**C-1-tetrahydrofolate synthase, cytoplasmic (Mthfd1) in Cricetulus griseus**

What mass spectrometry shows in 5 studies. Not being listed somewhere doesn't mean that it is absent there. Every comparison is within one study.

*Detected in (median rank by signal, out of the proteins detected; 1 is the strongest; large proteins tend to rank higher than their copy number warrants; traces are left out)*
  CHO-K1 cells; no. 74 of 3700 (4 studies, 47 to 160)
  CHO-K1GS cells; no. 410 of 4700 (1 study)

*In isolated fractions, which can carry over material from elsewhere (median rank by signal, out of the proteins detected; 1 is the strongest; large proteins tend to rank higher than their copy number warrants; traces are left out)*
  CHO-K1 cells, extracellular vesicles; no. 34 of 280 (1 study)
  CHO-K1 cells, microvesicles; no. 62 of 300 (1 study)
  CHO cells, culture medium; no. 420 of 1400 (1 study)